Oryza sativa Os09g0123300 non-specific serine/threonine protein kinase

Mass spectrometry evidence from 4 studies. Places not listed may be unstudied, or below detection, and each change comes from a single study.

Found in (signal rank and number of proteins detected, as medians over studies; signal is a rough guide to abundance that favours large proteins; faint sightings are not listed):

• shoot  rank 1900 of 4300 (1 study)
• shoot (Oryza sativa with Rhizoctonia solani)  rank 1900 of 4300 (1 study)
• leaf  rank 2800 of 7500 (3 studies, 2800 to 3000)

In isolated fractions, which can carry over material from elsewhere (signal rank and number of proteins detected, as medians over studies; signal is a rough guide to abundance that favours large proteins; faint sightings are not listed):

• shoot, extracellular vesicles  rank 310 of 3900 (1 study)
• shoot, extracellular vesicles (Oryza sativa with Rhizoctonia solani)  rank 340 of 3300 (1 study)

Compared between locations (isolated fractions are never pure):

• Oryza sativa | seed vs leaf | 3.3× lower (n=3)